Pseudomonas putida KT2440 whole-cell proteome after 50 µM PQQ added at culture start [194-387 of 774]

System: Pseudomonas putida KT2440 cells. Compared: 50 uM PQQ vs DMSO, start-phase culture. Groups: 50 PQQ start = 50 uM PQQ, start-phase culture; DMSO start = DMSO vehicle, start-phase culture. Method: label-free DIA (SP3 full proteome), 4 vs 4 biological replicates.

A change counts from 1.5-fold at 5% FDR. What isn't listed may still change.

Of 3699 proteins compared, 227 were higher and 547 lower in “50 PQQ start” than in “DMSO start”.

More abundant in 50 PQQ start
- PP_5576, Uncharacterized protein: 1.8x, 4/4 agree
- PP_4886, Hcp1 family type VI secretion system effector: 1.8x, 4/4 agree
- PP_2379, Cytochrome oxidase biogenesis protein: 1.8x, 4/4 agree
- PP_5531, DUF1993 domain-containing protein: 1.8x, 4/4 agree
- PP_4146, Peptide ABC transporter, periplamic peptide-binding protein: 1.8x, 4/4 agree
- aspC, Aminotransferase: 1.8x, 4/4 agree
- emrA, Multidrug efflux transport system-membrane fusion protein: 1.8x, 4/4 agree
- PP_5482, Uncharacterized protein: 1.8x, 4/4 agree
- PP_2105, DUF883 domain-containing protein: 1.8x, 4/4 agree
- ybdR, Oxidoreductase, Zn-dependent and NAD(P)-binding: 1.8x, 4/4 agree
- PP_2389, YqcI/YcgG family protein: 1.8x, 4/4 agree
- PP_2943, Cytochrome c551 peroxidase: 1.8x, 4/4 agree
- PP_2653, Transcriptional regulator, Cro/CI family: 1.8x, 4/4 agree
- PP_5389, Isoprenylcysteine carboxyl methyltransferase: 1.8x, 4/4 agree
- PP_0664, Homoserine dehydrogenase: 1.8x, 4/4 agree
- thiC, Phosphomethylpyrimidine synthase: 1.8x, 4/4 agree
- nikE, Nickel import ATP-binding protein NikE: 1.7x, 4/4 agree
- PP_2565, DNA 3'-5' helicase: 1.7x, 4/4 agree
- nrdB, Ribonucleoside-diphosphate reductase subunit beta: 1.7x, 4/4 agree
- PP_3393, CAIB/BAIF family protein: 1.7x, 4/4 agree
- PP_1887, YD repeat-containing protein: 1.7x, 4/4 agree
- PP_4962, Lipoprotein: 1.7x, 4/4 agree
- dctP, TRAP dicarboxylate transporter, DctP subunit: 1.7x, 4/4 agree
- PP_3779, Transcriptional regulator, LysR family: 1.7x, 4/4 agree
- PP_1791, Aldolase/synthase: 1.7x, 4/4 agree
- PP_3784, Endoribonuclease L-PSP: 1.7x, 4/4 agree
- bluB, 5,6-dimethylbenzimidazole synthase: 1.7x, 4/4 agree
- PP_2419, Heparan-alpha-glucosaminide N-acetyltransferase catalytic domain-containing protein: 1.7x, 4/4 agree
- PP_3787, Beta-ketoacyl-[acyl-carrier-protein] synthase III N-terminal domain-containing protein: 1.7x, 4/4 agree
- PP_3528, ABC transporter, periplasmic substrate-binding protein: 1.7x, 4/4 agree
- PP_0574, DNA-binding response regulator, LuxR family: 1.7x, 4/4 agree
- PP_4108, 2-aminoadipate transaminase: 1.7x, 4/4 agree
- mrdA-II, Peptidoglycan D,D-transpeptidase MrdA: 1.7x, 4/4 agree
- PP_1467, NhaP-type Na+(K+)/H+ antiporter: 1.7x, 4/4 agree
- PP_1309, Z-ring associated protein G: 1.7x, 4/4 agree
- PP_1790, Acylneuraminate cytidylyltransferase: 1.7x, 4/4 agree
- ahpF, Alkyl hydroperoxide reductase subunit F: 1.7x, 4/4 agree
- spuC-I, Polyamine:pyruvate transaminase: 1.7x, 4/4 agree
- PP_5561, Type VI secretion system-associated protein TagF: 1.7x, 4/4 agree
- PP_4152, PIN domain-containing protein: 1.7x, 4/4 agree
- PP_0136, Inhibitor of vertebrate lysozyme: 1.7x, 4/4 agree
- folK, 2-amino-4-hydroxy-6-hydroxymethyldihydropteridine pyrophosphokinase: 1.7x, 4/4 agree
- PP_3097, Type VI secretion system baseplate subunit TssF: 1.7x, 4/4 agree
- PP_0242, Transcriptional regulator, TetR family: 1.7x, 4/4 agree
- bioB, Biotin synthase: 1.7x, 4/4 agree
- ku, Non-homologous end joining protein Ku: 1.6x, 4/4 agree
- pntAB, proton-translocating NAD(P)(+) transhydrogenase: 1.6x, 4/4 agree
- PP_4535, DUF3732 domain-containing protein: 1.6x, 4/4 agree
- PP_3718, Aminotransferase: 1.6x, 4/4 agree
- PP_1503, DUF4398 domain-containing protein: 1.6x, 4/4 agree
- PP_3104, Uncharacterized protein: 1.6x, 4/4 agree
- pet, Aminopyrimidine aminohydrolase: 1.6x, 4/4 agree
- rlmN, Dual-specificity RNA methyltransferase RlmN: 1.6x, 4/4 agree
- PP_1926, Phosphotyrosine-protein phosphatase: 1.6x, 4/4 agree
- PP_3638, Acyl-CoA dehydrogenase: 1.6x, 4/4 agree
- ybhP-I, Endonuclease/exonuclease/phosphatase domain-containing protein: 1.6x, 4/4 agree
- exbD, Biopolymer transport protein ExbD: 1.6x, 4/4 agree
- PP_1289, UPF0246 protein PP_1289: 1.6x, 4/4 agree
- nirB, Nitrite reductase: 1.6x, 4/4 agree
- PP_1707, D-isomer specific 2-hydroxyacid dehydrogenase family protein: 1.6x, 4/4 agree
- PP_5236, DUF4034 domain-containing protein: 1.6x, 4/4 agree
- PP_1961, HTH tetR-type domain-containing protein: 1.6x, 4/4 agree
- PP_4412, Uncharacterized protein: 1.6x, 4/4 agree
- yehX, ABC transporter ATP-binding subunit: 1.6x, 4/4 agree
- aroE, Shikimate dehydrogenase (NADP(+)): 1.6x, 4/4 agree
- PP_0862, PKHD-type hydroxylase PP_0862: 1.6x, 4/4 agree
- PP_0585, Metal-sensitive transcriptional regulator, MerR family: 1.6x, 4/4 agree
- PP_2182, ProQ/FinO domain-containing protein: 1.6x, 4/4 agree
- PP_5344, Acetyltransferase: 1.6x, 4/4 agree
- PP_5449, Lipoprotein: 1.6x, 4/4 agree
- PP_3412, DNA-binding response regulator, LuxR family: 1.6x, 4/4 agree
- PP_3191, Threonine ammonia-lyase / dehydratase: 1.6x, 4/4 agree
- idh, Isocitrate dehydrogenase: 1.6x, 4/4 agree
- PP_0769, Sensor histidine kinase: 1.6x, 4/4 agree
- PP_0657, Amino acid ABC transporter, periplasmic amino acid-binding protein: 1.6x, 4/4 agree
- cycA, D-alanine, beta-alanine, D-serine, glycine permease: 1.6x, 4/4 agree
- mscMB, Mechanosensitive channel of miniconductance: 1.6x, 4/4 agree
- PP_1725, Nucleotide pyrophosphatase: 1.6x, 4/4 agree
- coq7, 3-demethoxyubiquinol 3-hydroxylase: 1.6x, 4/4 agree
- PP_3637, Sulfonate ABC transporter, ATP-binding protein: 1.6x, 4/4 agree
- PP_2555, Methyltransferase type 12: 1.6x, 4/4 agree
- PP_5348, Transcriptional regulator, LysR family: 1.6x, 4/4 agree
- PP_0430, Nitronate monooxygenase domain-containing protein: 1.6x, 4/4 agree
- PP_3501, Transposase: 1.6x, 4/4 agree
- PP_3425, Efflux transporter RND family, MFP subunit: 1.6x, 4/4 agree
- ccoO-I, Cytochrome c oxidase subunit, cbb3-type: 1.6x, 4/4 agree
- hprA, Glycerate dehydrogenase: 1.6x, 4/4 agree
- PP_3671, Oxidoreductase, aldo/keto reductase family: 1.6x, 4/4 agree
- PP_2557, Sensory box protein: 1.6x, 4/4 agree
- PP_1272, Multidrug efflux MFS membrane fusion protein: 1.6x, 4/4 agree
- surE, 5'-nucleotidase SurE: 1.6x, 4/4 agree
- PP_3108, Rhs-related protein: 1.5x, 4/4 agree
- PP_1936, KAP NTPase domain-containing protein: 1.5x, 4/4 agree
- mrdA-I, Peptidoglycan D,D-transpeptidase MrdA: 1.5x, 4/4 agree
- PP_5620, MAE-28990/MAE-18760-like HEPN domain-containing protein: 1.5x, 4/4 agree
- yedA, Amino acid exporter for phenylalanine, threonine: 1.5x, 4/4 agree
- PP_3726, Enoyl-CoA hydratase/isomerase family protein: 1.5x, 4/4 agree

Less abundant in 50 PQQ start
- spuD, Spermidine/putrescine ABC transporter-periplasmic subunit: 3.2x, 4/4 agree
- PP_1136, Delta-60 repeat domain-containing protein: 3.2x, 4/4 agree
- pilH, Protein PilH: 3.2x, 4/4 agree
- PP_0367, Pyrroloquinoline quinone biosynthesis protein PqqE: 3.2x, 4/4 agree
- PP_2875, Uncharacterized protein: 3.1x, 4/4 agree
- ridA, Aminoacrylate/iminopropionate hydrolase/deaminase: 3.1x, 4/4 agree
- glcG, GlcG protein: 3.1x, 4/4 agree
- pyrE, Orotate phosphoribosyltransferase: 3.1x, 4/4 agree
- maa, Maltose acetyltransferase: 3.1x, 4/4 agree
- PP_3814, Polyamine ABC transporter, periplasmic polyamine-binding protein: 3x, 4/4 agree
- ggt, Glutathione hydrolase proenzyme: 3x, 4/4 agree
- PP_5525, Secreted protein: 3x, 4/4 agree
- PP_2687, DUF403 domain-containing protein: 3x, 4/4 agree
- PP_4738, Uncharacterized protein: 3x, 4/4 agree
- PP_1276, Uncharacterized protein: 3x, 4/4 agree
- iscS-II, cysteine desulfurase: 2.9x, 4/4 agree
- peaA, Quinohaemoprotein amine dehydrogenase, alpha subunit: 2.9x, 4/4 agree
- PP_0307, Lysozyme inhibitor LprI N-terminal domain-containing protein: 2.9x, 4/4 agree
- PP_0309, 4-vinyl reductase 4VR domain-containing protein: 2.9x, 4/4 agree
- PP_1207, HIT domain-containing protein: 2.9x, 4/4 agree
- cigR, Integral membrane protein: 2.9x, 4/4 agree
- rnhA, Ribonuclease HI: 2.9x, 4/4 agree
- PP_0692, CreA protein: 2.9x, 4/4 agree
- PP_0262, Thioesterase putative domain-containing protein: 2.9x, 4/4 agree
- PP_0097, DNA-binding protein: 2.9x, 4/4 agree
- PP_5034, Uncharacterized 21.2 kDa protein in hutC 3'region: 2.8x, 4/4 agree
- PP_1548, Co-chaperone DjlA N-terminal domain-containing protein: 2.8x, 4/4 agree
- PP_4981, UPF0312 protein PP_4981: 2.8x, 4/4 agree
- artJ, L-arginine ABC transporter-periplasmic binding subunit: 2.8x, 4/4 agree
- PP_2711, Oxidoreductase, short-chain dehydrogenase/reductase family: 2.8x, 4/4 agree
- PP_3517, DUF2950 domain-containing protein: 2.8x, 4/4 agree
- PP_3904, Transcriptional regulator: 2.8x, 4/4 agree
- PP_3249, Oxidoreductase: 2.8x, 4/4 agree
- PP_0766, DUF1329 domain-containing protein: 2.8x, 4/4 agree
- PP_1839, DUF1902 domain-containing protein: 2.8x, 4/4 agree
- PP_5432, DUF2789 domain-containing protein: 2.8x, 4/4 agree
- PP_4836, Copper chaperone PCu(A)C: 2.7x, 4/4 agree
- flgM, Negative regulator of flagellin synthesis: 2.7x, 4/4 agree
- mccB, Methylcrotonyl-CoA carboxylase biotin-containing subunit beta: 2.7x, 4/4 agree
- lolA, Outer-membrane lipoprotein carrier protein: 2.7x, 4/4 agree
- PP_5159, Fe2OG dioxygenase domain-containing protein: 2.7x, 4/4 agree
- hmgC, Maleylacetoacetate isomerase: 2.7x, 4/4 agree
- hisA, 1-(5-phosphoribosyl)-5-[(5-phosphoribosylamino)methylideneamino] imidazole-4-carboxamide isomerase: 2.7x, 4/4 agree
- PP_2107, Glutaredoxin: 2.7x, 4/4 agree
- PP_2380, Transporter: 2.7x, 4/4 agree
- PP_4769, NYN domain-containing protein: 2.6x, 4/4 agree
- maf-1, dTTP/UTP pyrophosphatase: 2.6x, 4/4 agree
- PP_3467, Sigma-54 dependent transcriptional regulator: 2.6x, 2/2 agree
- PP_3241, DUF4142 domain-containing protein: 2.6x, 4/4 agree
- metQ, Methionine ABC transporter, periplasmic binding protein: 2.6x, 4/4 agree
- PP_3901, DUF1654 domain-containing protein: 2.6x, 4/4 agree
- PP_4040, Enzyme of the glyoxalase family: 2.6x, 4/4 agree
- PP_5099, DUF4426 domain-containing protein: 2.6x, 4/4 agree
- PP_0354, CBS domain protein: 2.6x, 4/4 agree
- PP_2688, Circularly permuted type 2 ATP-grasp protein: 2.6x, 4/4 agree
- PP_4163, DUF4892 domain-containing protein: 2.5x, 4/4 agree
- PP_3984, Transposase: 2.5x, 4/4 agree
- trxA, Thioredoxin: 2.5x, 4/4 agree
- PP_4870, Azurin: 2.5x, 4/4 agree
- PP_3550, Transcriptional regulator EmrR: 2.5x, 4/4 agree
- PP_4867, Branched-chain amino acid ABC transporter, periplasmic amino acid-binding protein (BraC-like): 2.5x, 4/4 agree
- pedE, Quinoprotein alcohol dehydrogenase PedE: 2.5x, 4/4 agree
- PP_2213, Acyl-CoA synthetase: 2.5x, 4/4 agree
- PP_0175, Transcriptional regulator: 2.5x, 4/4 agree
- PP_3157, histidinol-phosphatase: 2.5x, 4/4 agree
- PP_5232, Transcriptional regulator SutA: 2.5x, 4/4 agree
- PP_4564, Lipoprotein: 2.5x, 4/4 agree
- eco, Ecotin: 2.5x, 4/4 agree
- PP_4172, ABC transporter substrate-binding protein: 2.5x, 4/4 agree
- kdsB, 3-deoxy-manno-octulosonate cytidylyltransferase: 2.5x, 4/4 agree
- PP_0241, Transporter: 2.5x, 4/4 agree
- urtD, Urea ABC transporter, ATP-binding protein: 2.5x, 4/4 agree
- PP_4115, NolW-like domain-containing protein: 2.5x, 4/4 agree
- ansA, Type 1 L-asparaginase: 2.5x, 4/4 agree
- PP_4643, Xanthine/uracil permease family protein: 2.5x, 4/4 agree
- cpo, Non-heme chloroperoxidase: 2.5x, 4/4 agree
- PP_3627, Uncharacterized protein: 2.5x, 4/4 agree
- PP_1374, Beta-ketoadipyl CoA thiolase: 2.5x, 4/4 agree
- dadA2, D-amino acid dehydrogenase 2: 2.5x, 4/4 agree
- yhfA, OsmC family protein: 2.5x, 4/4 agree
- argT, Lysine / arginine / ornithine ABC transporter-periplasmic binding protein: 2.5x, 4/4 agree
- slyX, Protein SlyX homolog: 2.5x, 4/4 agree
- PP_5451, Phage protein: 2.5x, 4/4 agree
- potF-IV, Putrescine-binding periplasmic protein: 2.5x, 4/4 agree
- mdh, Probable malate dehydrogenase: 2.5x, 4/4 agree
- PP_2264, Sugar ABC transporter, periplasmic sugar-binding protein: 2.5x, 4/4 agree
- PP_1585, Antidote protein: 2.5x, 4/4 agree
- davA, 5-aminopentanamidase: 2.4x, 4/4 agree
- PP_1195, DUF5666 domain-containing protein: 2.4x, 4/4 agree
- PP_3230, Phosphoribosyl transferase domain protein: 2.4x, 4/4 agree
- ivd, Isovaleryl-CoA dehydrogenase: 2.4x, 4/4 agree
- PP_5592, ArsR family transcriptional regulator: 2.4x, 4/4 agree
- PP_3774, Alginate lyase 2 domain-containing protein: 2.4x, 3/3 agree
- eda, 2-dehydro-3-deoxy-phosphogluconate aldolase: 2.4x, 4/4 agree
- PP_2124, Glycosyl transferase: 2.4x, 4/4 agree
- PP_2020, Lipoprotein: 2.4x, 4/4 agree
- PP_3563, SCP domain-containing protein: 2.4x, 4/4 agree